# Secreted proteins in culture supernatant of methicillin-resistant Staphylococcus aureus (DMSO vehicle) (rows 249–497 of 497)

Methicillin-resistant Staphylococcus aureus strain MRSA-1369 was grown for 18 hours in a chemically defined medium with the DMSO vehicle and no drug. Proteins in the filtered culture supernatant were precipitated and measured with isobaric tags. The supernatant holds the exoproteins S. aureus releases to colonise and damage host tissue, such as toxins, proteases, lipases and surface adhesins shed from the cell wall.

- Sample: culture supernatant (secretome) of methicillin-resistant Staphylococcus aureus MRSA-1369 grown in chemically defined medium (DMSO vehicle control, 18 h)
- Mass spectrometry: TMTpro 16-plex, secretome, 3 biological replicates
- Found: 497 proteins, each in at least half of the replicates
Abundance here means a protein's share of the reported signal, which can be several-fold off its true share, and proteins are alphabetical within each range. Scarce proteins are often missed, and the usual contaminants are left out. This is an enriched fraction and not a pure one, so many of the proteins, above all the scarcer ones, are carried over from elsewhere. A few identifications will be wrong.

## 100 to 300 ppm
- cysK cysteine synthase A
- fusA elongation factor G
- HUW68_03095 FAD-containing oxidoreductase
- HUW68_04295 arsenate reductase family protein
- HUW68_05235 phosphoribosylaminoimidazolesuccinocarboxamidesynthase
- HUW68_06080 acyl carrier protein
- HUW68_09065 thioredoxin family protein
- HUW68_10690 iron-hydroxamate ABC transportersubstrate-binding protein
- HUW68_10950 anti-sigma factor antagonist
- HUW68_11315 DNA starvation/stationary phase protectionprotein
- HUW68_14365 cold-shock protein
- lysA diaminopimelate decarboxylase
- pyk pyruvate kinase

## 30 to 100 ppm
- adhP alcohol dehydrogenase AdhP
- ahpF alkyl hydroperoxide reductase subunit F
- ald alanine dehydrogenase
- amaP alkaline shock response membrane anchor proteinAmaP
- clpL ATP-dependent Clp protease ATP-binding subunitClpL
- deoC deoxyribose-phosphate aldolase
- dltA D-alanine--poly(phosphoribitol) ligase subunitDltA
- dnaJ molecular chaperone DnaJ
- ebh hyperosmolarity resistance protein Ebh
- fabF beta-ketoacyl-ACP synthase II
- fabG 3-oxoacyl-[acyl-carrier-protein] reductase
- farE fatty acid efflux MMPL transporter FarE
- folB dihydroneopterin aldolase
- gcvH glycine cleavage system protein GcvH
- groL chaperonin GroEL
- grpE nucleotide exchange factor GrpE
- HUW68_00675 (S)-acetoin forming diacetyl reductase
- HUW68_00910 DUF4242 domain-containing protein
- HUW68_00995 alpha-keto acid decarboxylase family protein
- HUW68_01215 ABC transporter substrate-binding protein
- HUW68_01250 nucleoside hydrolase
- HUW68_01295 2-C-methyl-D-erythritol 4-phosphatecytidylyltransferase
- HUW68_01690 alpha/beta hydrolase
- HUW68_01865 cyclase family protein
- HUW68_01980 NDxxF motif lipoprotein
- HUW68_02080 superantigen-like protein SSL1
- HUW68_02410 YbaB/EbfC family nucleoid-associated protein
- HUW68_02570 RNA-binding S4 domain-containing protein
- HUW68_02580 RNA-binding protein S1
- HUW68_02825 50S ribosomal protein L10
- HUW68_02960 GTP cyclohydrolase I FolE2
- HUW68_03920 siderophore ABC transporter substrate-bindingprotein
- HUW68_04175 DUF5067 domain-containing protein
- HUW68_04275 organic hydroperoxide resistance protein
- HUW68_04585 iron-sulfur cluster assembly accessory protein
- HUW68_04670 ornithine--oxo-acid transaminase
- HUW68_04840 ABC transporter ATP-binding protein
- HUW68_05275 phosphoribosylamine--glycine ligase
- HUW68_05345 ribonuclease J
- HUW68_05420 DUF4064 domain-containing protein
- HUW68_05460 hypothetical protein
- HUW68_05925 dihydroorotase
- HUW68_06155 LysM peptidoglycan-binding domain-containingprotein
- HUW68_06655 catalase
- HUW68_06795 LCP family protein
- HUW68_06955 aspartate-semialdehyde dehydrogenase
- HUW68_07040 hypothetical protein
- HUW68_07110 PTS glucose transporter subunit IIA
- HUW68_07150 NifU N-terminal domain-containing protein
- HUW68_07250 penicillin-binding protein
- HUW68_07360 HU family DNA-binding protein
- HUW68_07870 glucose-6-phosphate dehydrogenase
- HUW68_07925 2-oxo acid dehydrogenase subunit E2
- HUW68_08095 rhomboid family intramembrane serine protease
- HUW68_08115 superoxide dismutase
- HUW68_08225 30S ribosomal protein S21
- HUW68_08510 D-tyrosyl-tRNA(Tyr) deacylase
- HUW68_08795 citrate synthase
- HUW68_08830 NAD-dependent malic enzyme
- HUW68_09050 DNA translocase FtsK
- HUW68_09055 DUF4479 domain-containing protein
- HUW68_09075 PepSY domain-containing protein
- HUW68_09130 rhodanese-like domain-containing protein
- HUW68_09985 aminopeptidase
- HUW68_10305 aminotransferase class I/II-fold pyridoxalphosphate-dependent enzyme
- HUW68_11215 thymidine kinase
- HUW68_11325 EVE domain-containing protein
- HUW68_11340 SDR family oxidoreductase
- HUW68_11615 NADP-dependent oxidoreductase
- HUW68_11620 alpha/beta hydrolase
- HUW68_12065 molybdenum cofactor biosynthesis protein MoaB
- HUW68_12365 formimidoylglutamase
- HUW68_12615 DUF4889 domain-containing protein
- HUW68_12800 2,3-diphosphoglycerate-dependent phosphoglyceratemutase
- HUW68_12895 hypothetical protein
- HUW68_12960 osmoprotectant ABC transporter substrate-bindingprotein
- HUW68_12995 carboxylesterase/lipase family protein
- HUW68_13035 DUF1307 domain-containing protein
- HUW68_13285 DUF2188 domain-containing protein
- HUW68_13355 N-acetyltransferase
- HUW68_13615 acetyltransferase
- HUW68_13680 amidohydrolase
- HUW68_13685 alpha/beta hydrolase
- HUW68_13740 glyoxalase/bleomycin resistance/extradioldioxygenase family protein
- HUW68_13820 AMP-binding protein
- HUW68_14265 SMP-30/gluconolactonase/LRE family protein
- HUW68_14315 arylamine N-acetyltransferase
- hxlA 3-hexulose-6-phosphate synthase
- hxlB 6-phospho-3-hexuloisomerase
- hysA hyaluronate lyase HysA
- lpl9 tandem-type lipoprotein Lpl9
- moaC cyclic pyranopterin monophosphate synthase MoaC
- modA molybdate ABC transporter substrate-bindingprotein
- msrA peptide-methionine (S)-S-oxide reductase MsrA
- nadE ammonia-dependent NAD(+) synthetase
- obgE
- pdhA pyruvate dehydrogenase (acetyl-transferring) E1component subunit alpha
- prfA peptide chain release factor 1
- purH bifunctionalphosphoribosylaminoimidazolecarboxamide
- rplB 50S ribosomal protein L2
- rplD 50S ribosomal protein L4
- rplE 50S ribosomal protein L5
- rpsB 30S ribosomal protein S2
- rpsI 30S ribosomal protein S9
- rpsM 30S ribosomal protein S13
- rpsQ 30S ribosomal protein S17
- rpsR 30S ribosomal protein S18
- rseP RIP metalloprotease RseP
- sapep Mn(2+)-dependent dipeptidase Sapep
- sasF cell-wall-anchored protein SasF
- spa staphylococcal protein A
- srtA class A sortase SrtA
- ssb single-stranded DNA-binding protein
- sucC ADP-forming succinate--CoA ligase subunit beta
- tpx thiol peroxidase
- vraR two-component system response regulator VraR

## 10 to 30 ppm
- accC acetyl-CoA carboxylase biotin carboxylasesubunit
- argF ornithine carbamoyltransferase
- asnS asparagine--tRNA ligase
- atpD F0F1 ATP synthase subunit beta
- copZ copper chaperone CopZ
- dat D-amino-acid transaminase
- dhaK dihydroxyacetone kinase subunit DhaK
- dnaN DNA polymerase III subunit beta
- ftsZ cell division protein FtsZ
- gatB Asp-tRNA(Asn)/Glu-tRNA(Gln) amidotransferasesubunit GatB
- gcvPA aminomethyl-transferring glycine dehydrogenasesubunit GcvPA
- glmU bifunctional UDP-N-acetylglucosamine
- gpsB cell division regulator GpsB
- guaA glutamine-hydrolyzing GMP synthase
- hemH ferrochelatase
- hslO Hsp33 family molecular chaperone HslO
- HUW68_01005 PTS transporter subunit EIIC
- HUW68_01080 tandem-type lipoprotein
- HUW68_01085 FMN-dependent NADH-azoreductase
- HUW68_01450 hypothetical protein
- HUW68_01885 aminotransferase class I/II-fold pyridoxalphosphate-dependent enzyme
- HUW68_02105 superantigen-like protein SSL5
- HUW68_02155 FKLRK protein
- HUW68_02520 RidA family protein
- HUW68_03220 arginine--tRNA ligase
- HUW68_03230 ABC transporter substrate-binding protein
- HUW68_03435 D-alanyl-D-alanine carboxypeptidase
- HUW68_03630 TIGR00730 family Rossman fold protein
- HUW68_03980 YigZ family protein
- HUW68_04290 thioredoxin family protein
- HUW68_04590 NAD(P)/FAD-dependent oxidoreductase
- HUW68_04725 fumarylacetoacetate hydrolase family protein
- HUW68_04830 peptide ABC transporter substrate-bindingprotein
- HUW68_04895 CYTH domain-containing protein
- HUW68_05375 alpha-ketoacid dehydrogenase subunit beta
- HUW68_05690 formyl peptide receptor-like 1 inhibitoryprotein
- HUW68_05825 penicillin-binding protein
- HUW68_05865 cell division protein SepF
- HUW68_05985 hypothetical protein
- HUW68_06045 Asp23/Gls24 family envelope stress responseprotein
- HUW68_06325 insulinase family protein
- HUW68_06625 threonine synthase
- HUW68_06965 4-hydroxy-tetrahydrodipicolinate reductase
- HUW68_07975 Asp23/Gls24 family envelope stress responseprotein
- HUW68_08000 hypothetical protein
- HUW68_08135 deoxyribonuclease IV
- HUW68_08220 serine protease
- HUW68_08275 30S ribosomal protein S20
- HUW68_08290 ComE operon protein 2
- HUW68_08880 acetate kinase
- HUW68_09040 DUF948 domain-containing protein
- HUW68_09220 glucosaminidase domain-containing protein
- HUW68_10210 manganese-dependent inorganic pyrophosphatase
- HUW68_10380 hypothetical protein
- HUW68_10775 response regulator transcription factor
- HUW68_11130 F0F1 ATP synthase subunit epsilon
- HUW68_12055 molybdopterin molybdotransferase MoeA
- HUW68_12165 PH domain-containing protein
- HUW68_12220 glucosaminidase domain-containing protein
- HUW68_12320 SRPBCC domain-containing protein
- HUW68_12635 Hsp20/alpha crystallin family protein
- HUW68_12730 SRPBCC domain-containing protein
- HUW68_12760 DsbA family protein
- HUW68_12940 NAD(P)-dependent oxidoreductase
- HUW68_13195 (deoxy)nucleoside triphosphatepyrophosphohydrolase
- HUW68_14255 S-adenosyl-l-methionine hydroxideadenosyltransferase family protein
- ilvD dihydroxy-acid dehydratase
- infA translation initiation factor IF-1
- infB translation initiation factor IF-2
- isaB immunodominant staphylococcal antigen IsaB
- isdE heme ABC transporter substrate-binding proteinIsdE
- isdI staphylobilin-forming heme oxygenase IsdI
- lysS lysine--tRNA ligase
- menB 1,4-dihydroxy-2-naphthoyl-CoA synthase
- metE 5-methyltetrahydropteroyltriglutamate--homocysteineS-methyltransferase
- mnmG tRNA uridine-5-carboxymethylaminomethyl(34)synthesis enzyme MnmG
- ndk nucleoside-diphosphate kinase
- panB 3-methyl-2-oxobutanoate hydroxymethyltransferase
- pckA phosphoenolpyruvate carboxykinase (ATP)
- plsX phosphate acyltransferase PlsX
- purB adenylosuccinate lyase
- purL phosphoribosylformylglycinamidine synthasesubunit PurL
- rpmC 50S ribosomal protein L29
- rsbW anti-sigma B factor RsbW
- spn myeloperoxidase inhibitor SPIN
- sufD Fe-S cluster assembly protein SufD
- typA translational GTPase TypA
- upp uracil phosphoribosyltransferase

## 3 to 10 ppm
- aspS aspartate--tRNA ligase
- clpB ATP-dependent chaperone ClpB
- ftsY signal recognition particle-docking protein FtsY
- hemB porphobilinogen synthase
- HUW68_01230 nitric oxide dioxygenase
- HUW68_01240 L-lactate dehydrogenase
- HUW68_03265 transcriptional regulator
- HUW68_03620 hypothetical protein
- HUW68_03985 DegV family protein
- HUW68_04525 TIGR01457 family HAD-type hydrolase
- HUW68_04565 NifU family protein
- HUW68_05475 pyruvate carboxylase
- HUW68_06030 ribulose-phosphate 3-epimerase
- HUW68_06450 glutathione peroxidase
- HUW68_06620 homoserine dehydrogenase
- HUW68_07395 asparaginase
- HUW68_07765 hypothetical protein
- HUW68_08600 DUF4930 family protein
- HUW68_08850 universal stress protein
- HUW68_08920 GAF domain-containing protein
- HUW68_09190 riboflavin synthase
- HUW68_09330 excalibur calcium-binding domain-containingprotein
- HUW68_09715 ABC transporter permease subunit
- HUW68_12115 acyl-CoA/acyl-ACP dehydrogenase
- HUW68_13330 fructose-1,6-bisphosphatase
- HUW68_13360 VOC family protein
- HUW68_13610 CHAP domain-containing protein
- HUW68_13755 CocE/NonD family hydrolase
- nagB glucosamine-6-phosphate deaminase
- pmtC phenol-soluble modulin export ABC transporterATP-binding protein PmtC
- ribD bifunctionaldiaminohydroxyphosphoribosylaminopyrimidine
- sasC LPXTG-anchored repetitive surface protein SasC